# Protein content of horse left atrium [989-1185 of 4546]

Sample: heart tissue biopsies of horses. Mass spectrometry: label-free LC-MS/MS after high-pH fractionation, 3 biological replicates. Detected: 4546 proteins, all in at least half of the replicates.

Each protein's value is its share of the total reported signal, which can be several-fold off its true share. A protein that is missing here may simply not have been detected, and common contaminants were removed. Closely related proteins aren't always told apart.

- FTH1, Ferritin heavy chain: 110 ppm
- PRPS1, Ribose-phosphate pyrophosphokinase 1-like protein: 110 ppm
- CD34, CD34 molecule: 110 ppm
- CNP, 2,3-cyclic nucleotide 3 phosphodiesterase: 110 ppm
- LIMS1, Uncharacterized protein: 110 ppm
- PSMB3, proteasome (prosome, macropain) subunit, beta type, 3: 110 ppm
- ARPC2, actin related protein 2/3 complex, subunit 2, 34kDa: 110 ppm
- ERP44, endoplasmic reticulum protein 44: 110 ppm
- BZW2, basic leucine zipper and W2 domains 2: 110 ppm
- SKP1, Uncharacterized protein: 110 ppm
- CCDC141, coiled-coil domain containing 141: 110 ppm
- CUTA, cutA divalent cation tolerance homolog (E. coli): 110 ppm
- NAP1L1, nucleosome assembly protein 1-like 1: 110 ppm
- RPLP0, Equus caballus ribosomal protein, large, P0 (RPLP0), mRNA.: 110 ppm
- CYLD, cylindromatosis (turban tumor syndrome): 110 ppm
- MCEE, methylmalonyl CoA epimerase: 110 ppm
- PPL, periplakin: 110 ppm
- SEC23A, Sec23 homolog A (S. cerevisiae): 110 ppm
- CAPN2, calpain 2, (m/II) large subunit: 110 ppm
- UBAC1, UBA domain containing 1: 110 ppm
- HDLBP, high density lipoprotein binding protein: 110 ppm
- RPL32, Uncharacterized protein: 110 ppm
- PGP, phosphoglycolate phosphatase: 110 ppm
- ENSECAG00000019267, Equus caballus alcohol dehydrogenase-E-isoenzyme (LOC100034242), mRNA.: 110 ppm
- MAPRE1, Microtubule-associated protein RP/EB famil member 1-like protein: 110 ppm
- LRRC47, leucine rich repeat containing 47: 110 ppm
- AARS, alanyl-tRNA synthetase: 110 ppm
- NMNAT3, nicotinamide nucleotide adenylyltransferase 3: 110 ppm
- PRKACA, protein kinase, cAMP-dependent, catalytic, alpha: 110 ppm
- HNRNPL, Uncharacterized protein: 110 ppm
- RAB10, RAB10, member RAS oncogene family: 110 ppm
- YARS, tyrosyl-tRNA synthetase: 110 ppm
- GPT2, glutamic pyruvate transaminase (alanine aminotransferase) 2: 110 ppm
- RIDA, heat-responsive protein 12: 110 ppm
- PTRHD1, peptidyl-tRNA hydrolase domain containing 1: 110 ppm
- ALDH1A3, aldehyde dehydrogenase 1 family, member A3: 110 ppm
- QARS, glutaminyl-tRNA synthetase: 110 ppm
- HMGCL, 3-hydroxymethyl-3-methylglutaryl-CoA lyase: 110 ppm
- CYB5A, cytochrome b5: 110 ppm
- FLOT2, flotillin 2: 110 ppm
- PPP5C, protein phosphatase 5, catalytic subunit: 110 ppm
- SERPING1, serpin peptidase inhibitor, clade G (C1 inhibitor), member 1: 110 ppm
- PHKB, phosphorylase kinase, beta: 110 ppm
- PSMB4, proteasome (prosome, macropain) subunit, beta type, 4: 110 ppm
- AGK, acylglycerol kinase: 110 ppm
- RPL9, 60S ribosomal protein L9-like protein: 110 ppm
- KARS, lysyl-tRNA synthetase: 110 ppm
- SLC25A24, solute carrier family 25 (mitochondrial carrier: 110 ppm
- ADD3, Uncharacterized protein: 110 ppm
- PTGES3, Uncharacterized protein: 110 ppm
- BGN, Equus caballus biglycan (BGN), mRNA.: 110 ppm
- PDCD5, programmed cell death 5: 100 ppm
- ESYT1, extended synaptotagmin-like protein 1: 100 ppm
- MMAB, methylmalonic aciduria (cobalamin deficiency) cblB type: 100 ppm
- FYCO1, FYVE and coiled-coil domain containing 1: 100 ppm
- MRPS22, mitochondrial ribosomal protein S22: 100 ppm
- DSG2, desmoglein 2: 100 ppm
- EIF4B, eukaryotic translation initiation factor 4B: 100 ppm
- ATP6V1B2, ATPase, H+ transporting, lysosomal 56/58kDa, V1 subunit B2: 100 ppm
- RPN2, ribophorin II: 100 ppm
- PSMB6, proteasome (prosome, macropain) subunit, beta type, 6: 100 ppm
- BVES, popeye domain containing 3: 100 ppm
- ARCN1, archain 1: 100 ppm
- TXNDC5, Uncharacterized protein: 100 ppm
- SBDS, Shwachman-Bodian-Diamond syndrome: 100 ppm
- SRI, sorcin: 100 ppm
- ACAD9, acyl-CoA dehydrogenase family, member 9: 100 ppm
- TJP2, tight junction protein 2: 100 ppm
- DYNC1LI2, dynein, cytoplasmic 1, light intermediate chain 2: 100 ppm
- ERLIN2, ER lipid raft associated 2: 100 ppm
- PDE3A, Equus caballus phosphodiesterase 3A, cGMP-inhibited (PDE3A), mRNA.: 100 ppm
- MRPS27, mitochondrial ribosomal protein S27: 100 ppm
- AP2B1, adaptor-related protein complex 2, beta 1 subunit: 100 ppm
- NDUFB2, NADH dehydrogenase (ubiquinone) 1 beta subcomplex, 2, 8kDa: 100 ppm
- CHCHD2, Uncharacterized protein: 100 ppm
- HSPA12A, heat shock 70kDa protein 12A: 100 ppm
- CFH, Uncharacterized protein: 100 ppm
- KPNA4, karyopherin alpha 4 (importin alpha 3): 100 ppm
- GNAS, Uncharacterized protein: 100 ppm
- PSMD3, proteasome (prosome, macropain) 26S subunit, non-ATPase, 3: 100 ppm
- FARSA, phenylalanyl-tRNA synthetase, alpha subunit: 100 ppm
- GLRX, glutaredoxin (thioltransferase): 100 ppm
- EIF3H, Eukaryotic translation initiation factor 3 subunit H: 100 ppm
- ATP2B4, ATPase, Ca++ transporting, plasma membrane 4: 100 ppm
- TIMM9, translocase of inner mitochondrial membrane 9 homolog (yeast): 100 ppm
- PSMD13, proteasome (prosome, macropain) 26S subunit, non-ATPase, 13: 100 ppm
- TCAP, titin-cap: 100 ppm
- TKFC, dihydroxyacetone kinase 2 homolog (S. cerevisiae): 100 ppm
- PCBD1, pterin-4 alpha-carbinolamine dehydratase/dimerization cofactor of hepatocyte nuclear factor 1 alpha: 100 ppm
- BPNT1, 3(2), 5-bisphosphate nucleotidase 1: 100 ppm
- CSE1L, CSE1 chromosome segregation 1-like (yeast): 100 ppm
- NUDC, nudC nuclear distribution protein: 100 ppm
- ECHDC3, enoyl CoA hydratase domain containing 3: 100 ppm
- ENSECAG00000011843, Uncharacterized protein: 100 ppm
- DHRS7C, dehydrogenase/reductase (SDR family) member 7C: 100 ppm
- RDH13, retinol dehydrogenase 13 (all-trans/9-cis): 100 ppm
- CFI, complement factor I: 99 ppm
- RPS20, ribosomal protein S20: 99 ppm
- BCKDHA, Uncharacterized protein: 99 ppm
- COQ10B, coenzyme Q10 homolog B (S. cerevisiae): 99 ppm
- VPS36, vacuolar protein sorting 36 homolog (S. cerevisiae): 99 ppm
- MTCH2, mitochondrial carrier 2: 99 ppm
- PLAA, phospholipase A2-activating protein: 99 ppm
- ENSECAG00000024571, Uncharacterized protein: 99 ppm
- ENSECAG00000018242, Uncharacterized protein: 98 ppm
- G3BP1, GTPase activating protein (SH3 domain) binding protein 1: 98 ppm
- NDUFAF4, NADH dehydrogenase (ubiquinone) complex I, assembly factor 4: 98 ppm
- CLTB, clathrin, light chain B: 98 ppm
- HDDC3, HD domain containing 3: 98 ppm
- DDX17, DEAD (Asp-Glu-Ala-Asp) box helicase 17: 98 ppm
- MYO18A, myosin XVIIIA: 97 ppm
- EPB41, erythrocyte membrane protein band 4.1: 97 ppm
- PPP1R13L, protein phosphatase 1, regulatory subunit 13 like: 97 ppm
- C9, Equus caballus complement component 9 (C9), mRNA.: 97 ppm
- PFN2, profilin 2: 97 ppm
- CAND1, cullin-associated and neddylation-dissociated 1: 97 ppm
- XPNPEP1, X-prolyl aminopeptidase (aminopeptidase P) 1, soluble: 96 ppm
- ENSECAG00000008404, Uncharacterized protein: 96 ppm
- RPS14, ribosomal protein S14: 96 ppm
- MYL6, myosin, light chain 6, alkali, smooth muscle and non-muscle: 96 ppm
- PRKCSH, protein kinase C substrate 80K-H: 96 ppm
- LMAN1, lectin, mannose-binding, 1: 96 ppm
- USO1, USO1 vesicle transport factor: 96 ppm
- EIF2S1, Eukaryotic translation initiation factor subunit 1-like protein: 95 ppm
- PGRMC1, progesterone receptor membrane component 1: 95 ppm
- LHPP, phospholysine phosphohistidine inorganic pyrophosphate phosphatase: 95 ppm
- ECM1, extracellular matrix protein 1: 95 ppm
- TECRL, trans-2,3-enoyl-CoA reductase-like: 95 ppm
- NUMA1, nuclear mitotic apparatus protein 1: 95 ppm
- BCAT2, branched chain amino-acid transaminase 2, mitochondrial: 95 ppm
- RPS5, ribosomal protein S5: 95 ppm
- HMGB2, high mobility group box 2: 95 ppm
- RTCA, RNA 3-terminal phosphate cyclase: 95 ppm
- ENSECAG00000017638, Uncharacterized protein: 95 ppm
- CBR4, carbonyl reductase 4: 95 ppm
- DAP3, 28S ribosomal protein S29, mitochondrial-like protein: 95 ppm
- ALPK3, alpha-kinase 3: 94 ppm
- GSTM4, glutathione S-transferase mu 4: 94 ppm, detected in 2 of 3
- ADA, adenosine deaminase: 94 ppm
- PFDN2, prefoldin subunit 2: 94 ppm
- APMAP, adipocyte plasma membrane associated protein: 94 ppm
- ARL6IP5, PRA1 family protein 3-like protein: 94 ppm
- CAV3, caveolin 3: 94 ppm
- TFG, TRK-fused gene: 94 ppm
- PPID, 40 kDa peptidyl-prolyl cis-trans isomeras-like protein: 93 ppm
- CLIC5, chloride intracellular channel 5: 93 ppm
- KHSRP, KH-type splicing regulatory protein: 93 ppm
- CLPP, caseinolytic mitochondrial matrix peptidase proteolytic subunit: 92 ppm
- VLDLR, very low density lipoprotein receptor: 92 ppm
- LASP1, LIM and SH3 protein 1: 92 ppm
- GLRX3, glutaredoxin 3: 92 ppm
- CMPK1, cytidine monophosphate (UMP-CMP) kinase 1, cytosolic: 92 ppm
- FSCN1, fascin actin-bundling protein 1: 92 ppm
- TPMT, thiopurine S-methyltransferase: 92 ppm
- JPH2, junctophilin 2: 92 ppm
- EML2, echinoderm microtubule associated protein like 2: 92 ppm
- ABCA8, ATP-binding cassette, sub-family A (ABC1), member 8: 91 ppm
- THBS4, thrombospondin 4: 91 ppm
- APOC2, Uncharacterized protein: 91 ppm
- G6PD, glucose-6-phosphate dehydrogenase: 91 ppm
- MAP1A, microtubule-associated protein 1A: 91 ppm
- CYB5B, cytochrome b5 type B (outer mitochondrial membrane): 91 ppm
- SUOX, sulfite oxidase: 91 ppm
- GOLGB1, golgin B1: 90 ppm
- BCAT1, branched chain amino-acid transaminase 1, cytosolic: 90 ppm
- PSMD12, proteasome (prosome, macropain) 26S subunit, non-ATPase, 12: 90 ppm
- TAX1BP3, Tax1 (human T-cell leukemia virus type I) binding protein 3: 90 ppm
- EML1, echinoderm microtubule associated protein like 1: 90 ppm
- TOM1L2, target of myb1-like 2 (chicken): 90 ppm
- S100A13, S100 calcium binding protein A13: 90 ppm
- RPL35, ribosomal protein L35: 90 ppm
- GNPDA2, glucosamine-6-phosphate deaminase 2: 89 ppm
- BPIFA2, Equus caballus BPI fold containing family A, member 2 (BPIFA2), mRNA.: 89 ppm
- LYPLA1, lysophospholipase I: 89 ppm
- SNX3, sorting nexin 3: 89 ppm
- NUDT9, nudix (nucleoside diphosphate linked moiety X)-type motif 9: 89 ppm
- MAPK12, mitogen-activated protein kinase 12: 89 ppm
- GNAI2, guanine nucleotide binding protein (G protein), alpha inhibiting activity polypeptide 2: 88 ppm
- ACTR3, Uncharacterized protein: 88 ppm
- THOP1, thimet oligopeptidase 1: 88 ppm
- SEC31A, SEC31 homolog A (S. cerevisiae): 88 ppm
- PLCB1, phospholipase C, beta 1 (phosphoinositide-specific): 88 ppm
- ENSECAG00000017343, Uncharacterized protein: 88 ppm
- ENPP1, ectonucleotide pyrophosphatase/phosphodiesterase 1: 88 ppm
- NUDT2, nudix (nucleoside diphosphate linked moiety X)-type motif 2: 87 ppm
- EMC1, ER membrane protein complex subunit 1: 87 ppm
- OTUB1, OTU deubiquitinase, ubiquitin aldehyde binding 1: 87 ppm
- ENSECAG00000021518, Uncharacterized protein: 87 ppm
- IMPDH2, IMP (inosine 5-monophosphate) dehydrogenase 2: 87 ppm
- IQGAP2, IQ motif containing GTPase activating protein 2: 87 ppm
- MFAP4, microfibrillar-associated protein 4: 86 ppm
- MIPEP, mitochondrial intermediate peptidase: 86 ppm
- ENSECAG00000021789, Uncharacterized protein: 86 ppm
- FXR2, fragile X mental retardation, autosomal homolog 2: 86 ppm
- ACTR2, ARP2 actin-related protein 2 homolog (yeast): 86 ppm
- ABLIM1, actin binding LIM protein 1: 86 ppm
- EIF4G2, eukaryotic translation initiation factor 4 gamma, 2: 86 ppm